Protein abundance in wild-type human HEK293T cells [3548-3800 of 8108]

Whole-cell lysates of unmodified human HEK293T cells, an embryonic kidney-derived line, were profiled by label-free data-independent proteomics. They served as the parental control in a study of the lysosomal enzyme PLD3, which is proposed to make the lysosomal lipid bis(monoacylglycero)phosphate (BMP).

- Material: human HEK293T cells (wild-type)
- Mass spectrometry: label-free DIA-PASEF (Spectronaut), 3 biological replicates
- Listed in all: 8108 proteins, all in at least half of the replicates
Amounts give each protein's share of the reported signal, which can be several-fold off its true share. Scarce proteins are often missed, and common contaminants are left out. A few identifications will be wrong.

Trinucleotide repeat-containing gene 6B protein (TNRC6B): 40 ppm; Large ribosomal subunit protein mL48 (MRPL48): 40 ppm; Lysosomal protective protein (CTSA): 39 ppm; SEC61 translocon subunit alpha 1 (SEC61A1): 39 ppm; BOS complex subunit NCLN (NCLN): 39 ppm; Probable ATP-dependent RNA helicase DHX34 (DHX34): 39 ppm; Mitochondrial chaperone BCS1 (BCS1L): 39 ppm; Dehydrogenase/reductase SDR family member 7B (DHRS7B): 39 ppm; Haloacid dehalogenase-like hydrolase domain-containing protein 3 (HDHD3): 39 ppm; Integrator complex subunit 5 (INTS5): 39 ppm; Telomeric repeat-binding factor 2 (TERF2): 39 ppm; Ceramide transfer protein (CERT1): 39 ppm; Methyltransferase HEMK2 (HEMK2): 39 ppm; Septin-10 (SEPTIN10): 39 ppm.
Allograft inflammatory factor 1-like (AIF1L): 39 ppm; Protein PRRC2B (PRRC2B): 39 ppm; Nucleolar protein 8 (NOL8): 39 ppm; SAGA-associated factor 29 (SGF29): 39 ppm; Atlastin-3 (ATL3): 39 ppm; Cdc42-interacting protein 4 (TRIP10): 39 ppm; Cytoplasmic protein NCK2 (NCK2): 39 ppm; Mitochondrial Rho GTPase 2 (RHOT2): 39 ppm; Focadhesin (FOCAD): 39 ppm; Serine/threonine-protein kinase PLK1 (PLK1): 39 ppm; Dystrobrevin (DTNB): 39 ppm; Oligoribonuclease, mitochondrial (REXO2): 39 ppm; Electrogenic aspartate/glutamate antiporter SLC25A12, mitochondrial (SLC25A12): 39 ppm; Protein yippee-like 5 (YPEL5): 39 ppm.
Heme oxygenase 2 (HMOX2): 39 ppm; MAP/microtubule affinity-regulating kinase 3 (MARK3): 39 ppm; Nuclear receptor coactivator 7 (NCOA7): 39 ppm; GTPase NRas (NRAS): 39 ppm; THO complex subunit 5 (THOC5): 39 ppm; Mitochondrial import receptor subunit TOM5 homolog (TOMM5): 39 ppm; CAAX prenyl protease 1 homolog (ZMPSTE24): 39 ppm; NBAS subunit of NRZ tethering complex (NBAS): 39 ppm; Probable proline--tRNA ligase, mitochondrial (PARS2): 39 ppm; Intraflagellar transport protein 20 homolog (IFT20): 39 ppm; Ataxin-7-like protein 3B (ATXN7L3B): 39 ppm; E3 ubiquitin-protein ligase Midline-1 (MID1): 39 ppm; Inhibitor of growth protein 5 (ING5): 39 ppm; Quinone oxidoreductase-like protein 1 (CRYZL1): 39 ppm.
Non-structural maintenance of chromosomes element 4 homolog A (NSMCE4A): 39 ppm; tRNA (guanine(10)-N(2))-methyltransferase TRMT11 (TRMT11): 39 ppm; Phospholipid hydroperoxide glutathione peroxidase GPX4 (GPX4): 39 ppm; Uncharacterized protein DKFZp686L0872 (DKFZp686L0872): 39 ppm; DENN domain-containing protein 10 (DENND10): 38 ppm; MYND-type zinc finger-containing chromatin reader ZMYND8 (ZMYND8): 38 ppm; Histone lysine demethylase PHF8 (PHF8): 38 ppm; Tubulin-specific chaperone cofactor E-like protein (TBCEL): 38 ppm; Rho GTPase-activating protein 35 (ARHGAP35): 38 ppm; Lysine-specific demethylase RSBN1L (RSBN1L): 38 ppm; Non-homologous end-joining factor 1 (NHEJ1): 38 ppm; Putative peptidyl-tRNA hydrolase PTRHD1 (PTRHD1): 38 ppm; Golgi reassembly stacking protein 1 (GORASP1): 38 ppm; Snurportin-1 (SNUPN): 38 ppm.
Bridge-like lipid transfer protein family member 3A (BLTP3A): 38 ppm; LisH domain-containing protein ARMC9 (ARMC9): 38 ppm; Sorting nexin-17 (SNX17): 38 ppm; Receptor-interacting serine/threonine-protein kinase 2 (RIPK2): 38 ppm; Protein FAM118B (FAM118B): 38 ppm; Hyccin (HYCC1): 38 ppm; Integrin alpha-V (ITGAV): 38 ppm; Serine/threonine-protein phosphatase 2A 56 kDa regulatory subunit epsilon isoform (PPP2R5E): 38 ppm; Transcription initiation protein SPT3 homolog (SUPT3H): 38 ppm; Transcription initiation factor IIB (GTF2B): 38 ppm; Coiled-coil domain-containing protein 6 (CCDC6): 38 ppm; Tonsoku-like protein (TONSL): 38 ppm; DNA polymerase subunit gamma-2 (POLG2): 38 ppm; Conserved oligomeric Golgi complex subunit 4 (COG4): 38 ppm.
NF-kappa-B-activating protein (NKAP): 38 ppm; Mediator of RNA polymerase II transcription subunit 29 (MED29): 38 ppm; Serine/threonine-protein phosphatase 4 regulatory subunit 3B (PPP4R3B): 38 ppm; ADP-ribosylation factor-like protein 15 (ARL15): 38 ppm; ADP-ribosylation factor GTPase-activating protein 3 (ARFGAP3): 38 ppm; Carnitine O-acetyltransferase (CRAT): 38 ppm; Eukaryotic translation initiation factor 4 gamma 3 (EIF4G3): 38 ppm; Myosin IC, isoform CRA_a (MYO1C): 38 ppm; Mediator of RNA polymerase II transcription subunit 10 (MED10): 38 ppm; Serine dehydratase-like (SDSL): 38 ppm; Protein-lysine N-trimethyltransferase SMYD5 (SMYD5): 38 ppm; Mitochondrial ribonuclease P catalytic subunit (PRORP): 38 ppm; PAT complex subunit CCDC47 (CCDC47): 38 ppm; Glutamyl-tRNA(Gln) amidotransferase subunit A, mitochondrial (QRSL1): 38 ppm.
RNA polymerase-associated protein RTF1 homolog (RTF1): 38 ppm; CCR4-NOT transcription complex subunit 8 (CNOT8): 38 ppm; NADH dehydrogenase [ubiquinone] 1 alpha subcomplex subunit 2 (NDUFA2): 38 ppm; Cytochrome c oxidase subunit 3 (COX3): 38 ppm; Thyroid receptor-interacting protein 11 (TRIP11): 38 ppm; Kelch domain-containing protein 4 (KLHDC4): 38 ppm; Brefeldin A-inhibited guanine nucleotide-exchange protein 1 (ARFGEF1): 38 ppm; 2-hydroxyacyl-CoA lyase 2 (ILVBL): 38 ppm; Ubiquinone biosynthesis O-methyltransferase, mitochondrial (COQ3): 37 ppm; Phosphatidylinositol-3-phosphatase SAC1 (SACM1L): 37 ppm; Chromobox protein homolog 8 (CBX8): 37 ppm; Phosphorylase b kinase regulatory subunit alpha, skeletal muscle isoform (PHKA1): 37 ppm; Oxysterol-binding protein-related protein 10 (OSBPL10): 37 ppm; 5-taurinomethyluridine-[tRNA] synthase subunit GTPB3, mitochondrial (GTPBP3): 37 ppm.
COMM domain-containing protein 5 (COMMD5): 37 ppm; Serine/threonine-protein kinase Chk1 (CHEK1): 37 ppm; Retinol dehydrogenase 13 (RDH13): 37 ppm; Nucleoside diphosphate kinase homolog 7 (NME7): 37 ppm; Calcium-binding and coiled-coil domain-containing protein 2 (CALCOCO2): 37 ppm; Serine/threonine-protein phosphatase 6 regulatory ankyrin repeat subunit A (ANKRD28): 37 ppm; Terminal uridylyltransferase 4 (TUT4): 37 ppm; Transmembrane 9 superfamily member 2 (TM9SF2): 37 ppm; Elongator complex protein 4 (ELP4): 37 ppm; Electron transfer flavoprotein-ubiquinone oxidoreductase, mitochondrial (ETFDH): 37 ppm; IST1 homolog (IST1): 37 ppm; Vesicle transport protein GOT1B (GOLT1B): 37 ppm; ADP-ribosylation factor-binding protein GGA3 (GGA3): 37 ppm; Centrin-3 (CETN3): 37 ppm.
Torsin-1A-interacting protein 1 (TOR1AIP1): 37 ppm; cDNA FLJ42779 fis, clone BRAWH3005300, highly similar to Exportin-1 (B3KWD0): 37 ppm; Transcription initiation factor TFIID subunit 10 (TAF10): 37 ppm; Centromere protein I (CENPI): 37 ppm; UPF0696 protein C11orf68 (C11orf68): 37 ppm; Neuropilin-1 (NRP1): 37 ppm; Integrator complex subunit 8 (INTS8): 37 ppm; Mediator of RNA polymerase II transcription subunit 14 (MED14): 37 ppm; Nicotinamide/nicotinic acid mononucleotide adenylyltransferase 1 (NMNAT1): 37 ppm; Microtubule-associated protein RP/EB family member 3 (MAPRE3): 37 ppm; Vesicular integral-membrane protein VIP36 (LMAN2): 37 ppm; Alpha-N-acetylglucosaminidase (NAGLU): 37 ppm; BCL6 corepressor/retinoic acid receptor alpha fusion protein (BCOR-RARA): 37 ppm; Estradiol 17-beta-dehydrogenase 11 (HSD17B11): 37 ppm.
Phenylalanine--tRNA ligase, mitochondrial (FARS2): 37 ppm; Tumor susceptibility gene 101 protein (TSG101): 37 ppm; Transcription termination factor 2 (TTF2): 37 ppm; General transcription factor IIH subunit 4 (GTF2H4): 37 ppm; WD repeat-containing protein 7 (WDR7): 37 ppm; Epoxide hydrolase 1 (EPHX1): 37 ppm; HCG1818442, isoform CRA_a (MCRIP1): 37 ppm; Utrophin (UTRN): 37 ppm; G2 and S phase-expressed protein 1 (GTSE1): 37 ppm; TELO2-interacting protein 2 (TTI2): 37 ppm; Protein disulfide isomerase CRELD2 (CRELD2): 37 ppm; Ribosomal protein S6 kinase alpha-5 (RPS6KA5): 37 ppm; U3 small nucleolar RNA-interacting protein 2 (RRP9): 37 ppm; CCA tRNA nucleotidyltransferase 1, mitochondrial (TRNT1): 37 ppm.
Forkhead box protein P1 (FOXP1): 37 ppm; Trafficking protein particle complex subunit 12 (TRAPPC12): 37 ppm; E3 SUMO-protein ligase CBX4 (CBX4): 37 ppm; Metalloreductase STEAP3 (STEAP3): 37 ppm; Transcription initiation factor IIA subunit 2 (GTF2A2): 37 ppm; valine--tRNA ligase (VARS2): 37 ppm; Sec1 family domain-containing protein 2 (SCFD2): 37 ppm; NADH dehydrogenase [ubiquinone] 1 beta subcomplex subunit 4 (NDUFB4): 37 ppm; Calmodulin-regulated spectrin-associated protein 3 (CAMSAP3): 37 ppm; Serine/threonine-protein phosphatase 4 regulatory subunit 1 (PPP4R1): 37 ppm; Proto-oncogene tyrosine-protein kinase Src (SRC): 37 ppm; U3 small nucleolar ribonucleoprotein protein IMP4 (IMP4): 37 ppm; Translocon-associated protein subunit alpha (SSR1): 37 ppm; Protein mago nashi homolog (MAGOH): 37 ppm.
SWI/SNF-related matrix-associated actin-dependent regulator of chromatin subfamily D member 2 (SMARCD2): 37 ppm; PSME3-interacting protein (PSME3IP1): 37 ppm; E3 ubiquitin-protein ligase RNF113A (RNF113A): 37 ppm; Coiled-coil domain-containing protein 134 (CCDC134): 37 ppm; RAC-gamma serine/threonine-protein kinase (AKT3): 37 ppm; NTF2-related export protein 1 (NXT1): 37 ppm; E3 ubiquitin-protein transferase RMND5A (RMND5A): 37 ppm; Beta-adrenergic receptor kinase 1 (GRK2): 37 ppm; COMM domain-containing protein 1 (COMMD1): 37 ppm; Glucocorticoid-induced transcript 1 protein (GLCCI1): 37 ppm; Inhibitor of nuclear factor kappa-B kinase subunit beta (IKBKB): 36 ppm; NF-kappa-B inhibitor beta (NFKBIB): 36 ppm; Na(+)/H(+) exchange regulatory cofactor NHE-RF2 (NHERF2): 36 ppm; Large ribosomal subunit protein mL43 (MRPL43): 36 ppm.
Transcriptional regulator ATRX (ATRX): 36 ppm; Mitotic-spindle organizing protein 1 (MZT1): 36 ppm; 3-oxoacyl-[acyl-carrier-protein] synthase, mitochondrial (OXSM): 36 ppm; Outer mitochondrial transmembrane helix translocase (ATAD1): 36 ppm; Acetoacetyl-CoA synthetase (AACS): 36 ppm; Tyrosine-protein kinase ABL2 (ABL2): 36 ppm; Tubulin epsilon chain (TUBE1): 36 ppm; Cyclin-dependent kinases regulatory subunit 2 (CKS2): 36 ppm; Large ribosomal subunit protein mL52 (MRPL52): 36 ppm; COP9 signalosome complex subunit 9 (COPS9): 36 ppm; NAD-dependent protein deacetylase sirtuin-1 (SIRT1): 36 ppm; SHC-transforming protein 1 (SHC1): 36 ppm; tRNA methyltransferase 10 homolog A (TRMT10A): 36 ppm; Dipeptidyl peptidase 1 (CTSC): 36 ppm.
Adhesion G protein-coupled receptor L2 (ADGRL2): 36 ppm; Epimerase family protein SDR39U1 (SDR39U1): 36 ppm; Laminin subunit gamma-1 (LAMC1): 36 ppm; Ankycorbin (RAI14): 36 ppm; Nonsense-mediated mRNA decay factor SMG8 (SMG8): 36 ppm; RalA-binding protein 1 (RALBP1): 36 ppm; Peroxisomal membrane protein PEX14 (PEX14): 36 ppm; Dynamin 1 (DNM1): 36 ppm; Large ribosomal subunit protein bL27m (MRPL27): 36 ppm; Nuclear receptor coactivator 3 (NCOA3): 36 ppm; Protein FAM50B (FAM50B): 36 ppm; Coiled-coil domain-containing protein 93 (CCDC93): 36 ppm; Mediator of RNA polymerase II transcription subunit 25 (MED25): 36 ppm; Conserved oligomeric Golgi complex subunit 7 (COG7): 36 ppm.
Oxysterol-binding protein-related protein 3 (OSBPL3): 36 ppm; Endothelin-converting enzyme 1 (ECE1): 36 ppm; RAF proto-oncogene serine/threonine-protein kinase (RAF1): 36 ppm; Coiled-coil domain-containing protein 117 (CCDC117): 36 ppm; Inner centromere protein (INCENP): 36 ppm; CGG triplet repeat-binding protein 1 (CGGBP1): 36 ppm; Serine/threonine-protein kinase tousled-like 2 (TLK2): 36 ppm; DNA-directed RNA polymerases I and III subunit RPAC2 (POLR1D): 36 ppm; Kinetochore-associated protein NSL1 homolog (NSL1): 36 ppm; Ubiquinone biosynthesis protein COQ9, mitochondrial (COQ9): 36 ppm; Cystine/glutamate transporter (SLC7A11): 36 ppm; Coiled-coil and C2 domain-containing protein 1A (CC2D1A): 36 ppm; V-type proton ATPase subunit B, kidney isoform (ATP6V1B1): 36 ppm; Cyclin-dependent kinase 16 (CDK16): 36 ppm.
ER membrane protein complex subunit 8 (EMC8): 36 ppm; Malectin (MLEC): 36 ppm; Neuronal calcium sensor 1 (NCS1): 36 ppm; General transcription factor IIH subunit 1 (GTF2H1): 36 ppm; Single-stranded DNA-binding protein 3 (SSBP3): 36 ppm; Activating signal cointegrator 1 (TRIP4): 36 ppm; Probable RNA-binding protein EIF1AD (EIF1AD): 35 ppm; Nestin, isoform CRA_c (NES): 35 ppm; Intraflagellar transport protein 140 homolog (IFT140): 35 ppm; Small ribosomal subunit protein uS15m (MRPS15): 35 ppm; Threonine synthase-like 1 (THNSL1): 35 ppm; Arginase-2, mitochondrial (ARG2): 35 ppm; Nucleotide exchange factor SIL1 (SIL1): 35 ppm; Protein PALS1 (PALS1): 35 ppm.
Serine/threonine-protein phosphatase 6 regulatory subunit 2 (PPP6R2): 35 ppm; 3-phosphoinositide-dependent protein kinase 1 (PDPK1): 35 ppm; E3 ubiquitin-protein ligase DZIP3 (DZIP3): 35 ppm; Sodium-coupled neutral amino acid symporter 1 (SLC38A1): 35 ppm; ATP synthase subunit s, mitochondrial (DMAC2L): 35 ppm; Transmembrane 9 superfamily member 3 (TM9SF3): 35 ppm; Dysbindin (DTNBP1): 35 ppm; Stromal membrane-associated protein 2 (SMAP2): 35 ppm; Pre-mRNA-splicing factor SLU7 (SLU7): 35 ppm; Propionyl-CoA carboxylase alpha chain, mitochondrial (PCCA): 35 ppm; Constitutive coactivator of peroxisome proliferator-activated receptor gamma (FAM120B): 35 ppm; Spalt like transcription factor 2 (SALL2): 35 ppm; NEDD4-like E3 ubiquitin-protein ligase WWP1 (WWP1): 35 ppm; Protein CASC3 (CASC3): 35 ppm.
Disco-interacting protein 2 homolog B (DIP2B): 35 ppm; BET1 homolog (BET1): 35 ppm; Mediator of DNA damage checkpoint protein 1 (MDC1): 35 ppm; ADP-ribose pyrophosphatase, mitochondrial (NUDT9): 35 ppm; Ras-related protein Ral-B (RALB): 35 ppm; tRNA wybutosine-synthesizing protein 4 (LCMT2): 35 ppm; Non-structural maintenance of chromosomes element 3 homolog (NSMCE3): 35 ppm; Kinesin-like protein KIF15 (KIF15): 35 ppm; Sister chromatid cohesion protein DCC1 (DSCC1): 35 ppm; KIAA1609 protein, isoform CRA_a (KIAA1609): 35 ppm; Serine hydrolase RBBP9 (RBBP9): 35 ppm; Mediator of RNA polymerase II transcription subunit 12 (MED12): 35 ppm; Cytospin-A (SPECC1L): 35 ppm; Transcription initiation factor TFIID subunit 6 (TAF6): 35 ppm.
Receptor-type tyrosine-protein phosphatase alpha (PTPRA): 35 ppm.